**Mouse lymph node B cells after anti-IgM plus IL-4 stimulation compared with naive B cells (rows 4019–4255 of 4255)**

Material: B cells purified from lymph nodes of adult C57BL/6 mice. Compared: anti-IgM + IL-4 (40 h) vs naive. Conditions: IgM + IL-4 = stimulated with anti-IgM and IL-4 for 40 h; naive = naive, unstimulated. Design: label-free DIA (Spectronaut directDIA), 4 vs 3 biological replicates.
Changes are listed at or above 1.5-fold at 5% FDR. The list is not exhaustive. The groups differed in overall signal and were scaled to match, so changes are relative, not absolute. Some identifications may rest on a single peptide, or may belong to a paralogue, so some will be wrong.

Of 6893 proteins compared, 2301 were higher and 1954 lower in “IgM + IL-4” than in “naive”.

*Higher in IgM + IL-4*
• Xpot (Exportin-T) [1.6x]
• Mtmr14 (Phosphatidylinositol-3,5-bisphosphate 3-phosphatase MTMR14) [1.6x]
• Tbcd (Tubulin-specific chaperone D) [1.6x]
• Ddx19b (Q8R3RNA helicase) [1.6x]
• Eif2ak2 (Interferon-induced, double-stranded RNA-activated protein kinase) [1.6x]
• Gnl1 (Guanine nucleotide-binding protein-like 1) [1.6x]
• Ubqln4 (Ubiquilin-4) [1.6x]
• Tm9sf4 (Transmembrane 9 superfamily member 4) [1.6x]
• Dnaja2 (DnaJ homolog subfamily A member 2) [1.6x]
• Qars1 (Glutamine--tRNA ligase) [1.6x]
• Psmd2 (26S proteasome non-ATPase regulatory subunit 2) [1.6x]
• Ctdnep1 (CTD nuclear envelope phosphatase 1) [1.6x]
• Snrpf (Small nuclear ribonucleoprotein F) [1.6x]
• Hyou1 (Hypoxia up-regulated protein 1) [1.6x]
• Psmc2 (26S proteasome regulatory subunit 7) [1.6x]
• Zc3h11a (Zinc finger CCCH domain-containing protein 11A) [1.6x]
• Tpm1 (Tropomyosin alpha-1 chain) [1.6x]
• Zhx2 (Zinc fingers and homeoboxes protein 2) [1.6x]
• Msh2 (DNA mismatch repair protein Msh2) [1.6x]
• Trmt61a (tRNA (adenine(58)-N(1))-methyltransferase catalytic subunit TRMT61A) [1.6x]
• Nagpa (N-acetylglucosamine-1-phosphodiester alpha-N-acetylglucosaminidase) [1.6x]
• Mcmbp (Mini-chromosome maintenance complex-binding protein) [1.6x]
• Med17 (Mediator of RNA polymerase II transcription subunit 17) [1.6x]
• Ptpn18 (Tyrosine-protein phosphatase non-receptor type 18) [1.6x]
• Abca3 (Phospholipid-transporting ATPase ABCA3) [1.6x]
• Pop7 (Ribonuclease P protein subunit p20) [1.6x]
• Mrps31 (Small ribosomal subunit protein mS31) [1.6x]
• Kri1 (Protein KRI1 homolog) [1.6x]
• Bclaf1 (Bcl-2-associated transcription factor 1) [1.6x]
• Ap4b1 (AP-4 complex subunit beta-1) [1.6x]
• Cfdp1 (Craniofacial development protein 1) [1.6x]
• Eif4g2 (Eukaryotic translation initiation factor 4 gamma 2) [1.6x]
• Uxt (Protein UXT) [1.6x]
• Setd2 (Histone-lysine N-methyltransferase SETD2) [1.6x]
• Mtres1 (Mitochondrial transcription rescue factor 1) [1.6x]
• Lrrc59 (Leucine-rich repeat-containing protein 59) [1.6x]
• Emc4 (ER membrane protein complex subunit 4) [1.6x]
• Hspe1 (10 kDa heat shock protein, mitochondrial) [1.6x]
• Tma16 (Translation machinery-associated protein 16) [1.6x]
• Gpn3 (GPN-loop GTPase 3) [1.6x]
• Nubpl (Iron-sulfur cluster transfer protein NUBPL) [1.6x]
• Nup93 (Nuclear pore complex protein Nup93) [1.6x]
• H2-DMb1 (Class II histocompatibility antigen, M beta 1 chain) [1.6x]
• Bud13 (BUD13 homolog) [1.6x]
• Manf (Mesencephalic astrocyte-derived neurotrophic factor) [1.6x]
• Itfg2 (KICSTOR complex protein ITFG2) [1.6x]
• Eif2ak3 (Eukaryotic translation initiation factor 2-alpha kinase 3) [1.6x]
• Tsen2 (tRNA-splicing endonuclease subunit Sen2) [1.6x]
• Dck (Deoxycytidine kinase) [1.6x]
• Emc8 (ER membrane protein complex subunit 8) [1.6x]
• Naa30 (N-alpha-acetyltransferase 30) [1.6x]
• Pnisr (Arginine/serine-rich protein PNISR) [1.6x]
• Baz1a (Bromodomain adjacent to zinc finger domain protein 1A) [1.6x]
• Eno3 (Beta-enolase) [1.6x]
• Comtd1 (Catechol O-methyltransferase domain-containing protein 1) [1.6x]
• Ttll12 (Tubulin--tyrosine ligase-like protein 12) [1.6x]
• Dcun1d5 (DCN1-like protein 5) [1.6x]
• Cenpc (Centromere protein C) [1.6x]
• Pdcl3 (Phosducin-like protein 3) [1.6x]
• Med23 (Mediator of RNA polymerase II transcription subunit 23) [1.6x]
• Fbxl18 (E9F-box and leucine-rich repeat protein 18) [1.6x]
• Slc25a1 (Tricarboxylate transport protein, mitochondrial) [1.6x]
• Psme4 (Proteasome activator complex subunit 4) [1.6x]
• Pex5 (Peroxisomal targeting signal 1 receptor) [1.6x]
• Cul1 (Cullin-1) [1.6x]
• Cep43 (Centrosomal protein 43) [1.6x]
• Vma22 (Vacuolar ATPase assembly protein VMA22) [1.6x]
• Helb (DNA helicase B) [1.6x]
• Ehhadh (Peroxisomal bifunctional enzyme) [1.6x]
• Mga (MAX gene-associated protein) [1.6x]
• Patl1 (Protein PAT1 homolog 1) [1.6x]
• Tmed4 (Transmembrane emp24 domain-containing protein 4) [1.6x]
• Pfdn2 (Prefoldin subunit 2) [1.6x]
• Srpk2 (SRSF protein kinase 2) [1.6x]
• Q8C5K5 (Uncharacterized protein CXorf38 homolog) [1.6x]
• Ogt (UDP-N-acetylglucosamine--peptide N-acetylglucosaminyltransferase 110 kDa subunit) [1.6x]
• Timm22 (Mitochondrial import inner membrane translocase subunit Tim22) [1.6x]
• Znf771 (Zinc finger protein 771) [1.6x]
• Ergic3 (Endoplasmic reticulum-Golgi intermediate compartment protein 3) [1.6x]
• Dars2 (Aspartate--tRNA ligase, mitochondrial) [1.6x]
• Grpel1 (GrpE protein homolog 1, mitochondrial) [1.6x]
• Psmd10 (26S proteasome non-ATPase regulatory subunit 10) [1.6x]
• Cdc26 (Anaphase-promoting complex subunit CDC26) [1.6x]
• Ahsa1 (Activator of 90 kDa heat shock protein ATPase homolog 1) [1.6x]
• Cyp20a1 (Cytochrome P450 20A1) [1.5x]
• Tnpo1 (Transportin-1) [1.5x]
• Znf687 (Zinc finger protein 687) [1.5x]
• Serhl (Serine hydrolase-like protein) [1.5x]
• Wdr4 (tRNA (guanine-N(7)-)-methyltransferase non-catalytic subunit WDR4) [1.5x]
• Anapc4 (Anaphase-promoting complex subunit 4) [1.5x]
• Patz1 (POZ (BTB) and AT hook-containing zinc finger 1) [1.5x]
• Ero1b (ERO1-like protein beta) [1.5x]
• Mef2a (Myocyte-specific enhancer factor 2A) [1.5x]
• Rnaseh2c (Ribonuclease H2 subunit C) [1.5x]
• Pus1 (Pseudouridylate synthase 1 homolog) [1.5x]
• Stoml2 (Stomatin-like protein 2, mitochondrial) [1.5x]
• Fbxo38 (F-box only protein 38) [1.5x]
• Cenpv (Centromere protein V) [1.5x]
• Afg2b (ATPase family gene 2 protein homolog B) [1.5x]
• Slc30a6 (Zinc transporter 6) [1.5x]
• Dph2 (2-(3-amino-3-carboxypropyl)histidine synthase subunit 2) [1.5x]
• Chmp4b (Charged multivesicular body protein 4b) [1.5x]
• Foxred1 (FAD-dependent oxidoreductase domain-containing protein 1) [1.5x]
• Ube2q2 (Ubiquitin-conjugating enzyme E2 Q2) [1.5x]
• Hsph1 (Heat shock protein 105 kDa) [1.5x]
• Eif3m (Eukaryotic translation initiation factor 3 subunit M) [1.5x]
• Mmab (Corrinoid adenosyltransferase MMAB) [1.5x]
• Pelp1 (Proline-, glutamic acid- and leucine-rich protein 1) [1.5x]
• Dcaf8 (DDB1- and CUL4-associated factor 8) [1.5x]
• Rad23b (UV excision repair protein RAD23 homolog B) [1.5x]
• Ccdc124 (Coiled-coil domain-containing protein 124) [1.5x]
• Fbxo28 (F-box only protein 28) [1.5x]
• Man2b1 (Lysosomal alpha-mannosidase) [1.5x]
• Faim (Fas apoptotic inhibitory molecule 1) [1.5x]
• Cc2d1a (Coiled-coil and C2 domain-containing protein 1A) [1.5x]
• Eef1d (Elongation factor 1-delta) [1.5x]
• Cox5b (Cytochrome c oxidase subunit 5B, mitochondrial) [1.5x]
• Dgkd (Diacylglycerol kinase delta) [1.5x]
• Ndufs6 (NADH dehydrogenase [ubiquinone] iron-sulfur protein 6, mitochondrial) [1.5x]
• Ak2 (Adenylate kinase 2, mitochondrial) [1.5x]
• Atp9b (Probable phospholipid-transporting ATPase IIB) [1.5x]
• Mcm3ap (Germinal-center associated nuclear protein) [1.5x]
• Satb1 (DNA-binding protein SATB1) [1.5x]
• Clip1 (CAP-Gly domain-containing linker protein 1) [1.5x]
• Atp5f1c (ATP synthase F(1) complex subunit gamma, mitochondrial) [1.5x]
• Elp2 (Elongator complex protein 2) [1.5x]
• Usp9x (Ubiquitin carboxyl-terminal hydrolase 9X) [1.5x]
• Hspbap1 (HSPB1-associated protein 1) [1.5x]
• Gtf2h1 (General transcription factor IIH subunit 1) [1.5x]
• Lipt1 (Lipoyl amidotransferase LIPT1, mitochondrial) [1.5x]
• Kpna6 (Importin subunit alpha-7) [1.5x]
• Dnaja1 (DnaJ homolog subfamily A member 1) [1.5x]
• Pum1 (Pumilio homolog 1) [1.5x]
• B3GNT2 (N-acetyllactosaminide beta-1,3-N-acetylglucosaminyltransferase 2) [1.5x]
• Rps27l (Small ribosomal subunit protein eS27-like) [1.5x]
• Timm29 (Mitochondrial import inner membrane translocase subunit Tim29) [1.5x]
• Zpr1 (Zinc finger protein ZPR1) [1.5x]
• Nup153 (Nuclear pore complex protein Nup153) [1.5x]
• Suv39h1 (Histone-lysine N-methyltransferase SUV39H1) [1.5x]
• Nup160 (Nuclear pore complex protein Nup160) [1.5x]
• Nup107 (Nuclear pore complex protein Nup107) [1.5x]
• Coq5 (2-methoxy-6-polyprenyl-1,4-benzoquinol methylase, mitochondrial) [1.5x]
• Ptcd2 (Pentatricopeptide repeat-containing protein 2, mitochondrial) [1.5x]
• Xpo4 (Exportin-4) [1.5x]
• Nsun5 (28S rRNA (cytosine-C(5))-methyltransferase) [1.5x]
• Golga5 (Golgin subfamily A member 5) [1.5x]
• Srrm2 (Serine/arginine repetitive matrix protein 2) [1.5x]
• Acad11 (Acyl-CoA dehydrogenase family member 11) [1.5x]
• Gnl3l (Guanine nucleotide-binding protein-like 3-like protein) [1.5x]
• Odr4 (Protein odr-4 homolog) [1.5x]
• Fkbp1a (Peptidyl-prolyl cis-trans isomerase FKBP1A) [1.5x]
• Gbp2 (Guanylate-binding protein 2) [1.5x]

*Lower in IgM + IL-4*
• Q6PIU9 (Uncharacterized protein FLJ45252 homolog) [1.6x]
• Ate1 (Arginyl-tRNA--protein transferase 1) [1.6x]
• Mcrs1 (Microspherule protein 1) [1.6x]
• Wdr37 (WD repeat-containing protein 37) [1.6x]
• Paxbp1 (PAX3- and PAX7-binding protein 1) [1.6x]
• Ada (Adenosine deaminase) [1.6x]
• Acaa1a (3-ketoacyl-CoA thiolase A, peroxisomal) [1.6x]
• Cox6c (Cytochrome c oxidase subunit 6C) [1.6x]
• Sephs2 (Selenide, water dikinase 2) [1.6x]
• Actn1 (Alpha-actinin-1) [1.6x]
• Ssbp1 (Single-stranded DNA-binding protein, mitochondrial) [1.6x]
• Tmed7 (D3Transmembrane p24 trafficking protein 7) [1.6x]
• Nelfa (Negative elongation factor A) [1.6x]
• Hgsnat (Heparan-alpha-glucosaminide N-acetyltransferase) [1.6x]
• Lsm7 (U6 snRNA-associated Sm-like protein LSm7) [1.6x]
• Cyld (Ubiquitin carboxyl-terminal hydrolase CYLD) [1.6x]
• Prdm2 (A2A7PR domain containing 2, with ZNF domain) [1.5x]
• Parp10 (Protein mono-ADP-ribosyltransferase PARP10) [1.5x]
• Sike1 (Suppressor of IKBKE 1) [1.5x]
• Smu1 (WD40 repeat-containing protein SMU1) [1.5x]
• Myo1g (Unconventional myosin-Ig) [1.5x]
• Polr2g (DNA-directed RNA polymerase II subunit RPB7) [1.5x]
• Zyx (Zyxin) [1.5x]
• Tia1 (Cytotoxic granule associated RNA binding protein TIA1) [1.5x]
• Erlin2 (Erlin-2) [1.5x]
• Ppm1b (Protein phosphatase 1B) [1.5x]
• Nprl3 (GATOR1 complex protein NPRL3) [1.5x]
• Selenow (Selenoprotein W) [1.5x]
• Pogz (Pogo transposable element with ZNF domain) [1.5x]
• Pik3c3 (Phosphatidylinositol 3-kinase catalytic subunit type 3) [1.5x]
• Rabac1 (Prenylated Rab acceptor protein 1) [1.5x]
• Snrpd1 (Small nuclear ribonucleoprotein Sm D1) [1.5x]
• Ubap1 (Ubiquitin-associated protein 1) [1.5x]
• Acad9 (Complex I assembly factor ACAD9, mitochondrial) [1.5x]
• Cdc40 (Pre-mRNA-processing factor 17) [1.5x]
• Cpsf7 (Cleavage and polyadenylation specificity factor subunit 7) [1.5x]
• Smchd1 (Structural maintenance of chromosomes flexible hinge domain-containing protein 1) [1.5x]
• Bcs1l (Mitochondrial chaperone BCS1) [1.5x]
• Ube2v2 (Ubiquitin-conjugating enzyme E2 variant 2) [1.5x]
• Ubp1 (Upstream-binding protein 1) [1.5x]
• Men1 (Menin) [1.5x]
• Srsf4 (Serine/arginine-rich splicing factor 4) [1.5x]
• Nlrx1 (NLR family member X1) [1.5x]
• P01638 (Ig kappa chain V-V region L6) [1.5x]
• Znf319 (Zinc finger protein 319) [1.5x]
• Ramac (RNA guanine-N7 methyltransferase activating subunit) [1.5x]
• Scrn2 (Secernin-2) [1.5x]
• Cstf1 (Cleavage stimulation factor subunit 1) [1.5x]
• Cfap20 (Cilia- and flagella-associated protein 20) [1.5x]
• Ppp1r12a (Protein phosphatase 1 regulatory subunit 12A) [1.5x]
• Dxo (Decapping and exoribonuclease protein) [1.5x]
• Stxbp3 (Syntaxin-binding protein 3) [1.5x]
• Mettl3 (N(6)-adenosine-methyltransferase catalytic subunit METTL3) [1.5x]
• Igkv5-48 (Immunoglobulin kappa variable 5-48) [1.5x]
• Ash2l (Set1/Ash2 histone methyltransferase complex subunit ASH2) [1.5x]
• Pin4 (Peptidyl-prolyl cis-trans isomerase NIMA-interacting 4) [1.5x]
• Slc39a7 (Zinc transporter SLC39A7) [1.5x]
• Selenot (Thioredoxin reductase-like selenoprotein T) [1.5x]
• Sh3glb1 (Endophilin-B1) [1.5x]
• Cd72 (B-cell differentiation antigen CD72) [1.5x]
• Iars2 (Isoleucine--tRNA ligase, mitochondrial) [1.5x]
• Bri3bp (BRI3-binding protein) [1.5x]
• Ilkap (Integrin-linked kinase-associated serine/threonine phosphatase 2C) [1.5x]
• Ppp1cb (Serine/threonine-protein phosphatase PP1-beta catalytic subunit) [1.5x]
• Acadvl (Very long-chain specific acyl-CoA dehydrogenase, mitochondrial) [1.5x]
• Ncbp2 (Nuclear cap-binding protein subunit 2) [1.5x]
• Usp24 (Ubiquitin carboxyl-terminal hydrolase 24) [1.5x]
• Cd2ap (CD2-associated protein) [1.5x]
• Retreg3 (Reticulophagy regulator 3) [1.5x]
• Ly86 (Lymphocyte antigen 86) [1.5x]
• Rbck1 (RanBP-type and C3HC4-type zinc finger-containing protein 1) [1.5x]
• Abraxas2 (BRISC complex subunit Abraxas 2) [1.5x]
• Yy1 (Transcriptional repressor protein YY1) [1.5x]
• Ddx17 (Probable ATP-dependent RNA helicase DDX17) [1.5x]
• Acat1 (Acetyl-CoA acetyltransferase, mitochondrial) [1.5x]
• Rragb (Ras-related GTP-binding protein B) [1.5x]
• Kat8 (Histone acetyltransferase KAT8) [1.5x]
• Dbt (Lipoamide acyltransferase component of branched-chain alpha-keto acid dehydrogenase complex, mitochondrial) [1.5x]
• Esd (S-formylglutathione hydrolase) [1.5x]
• Gps2 (G protein pathway suppressor 2) [1.5x]
• Tor3a (Torsin-3A) [1.5x]
• Exosc8 (Exosome complex component RRP43) [1.5x]
• Rabgef1 (Rab5 GDP/GTP exchange factor) [1.5x]
• Pan3 (PAN2-PAN3 deadenylation complex subunit Pan3) [1.5x]
• Isg20 (Interferon-stimulated gene 20 kDa protein) [1.5x]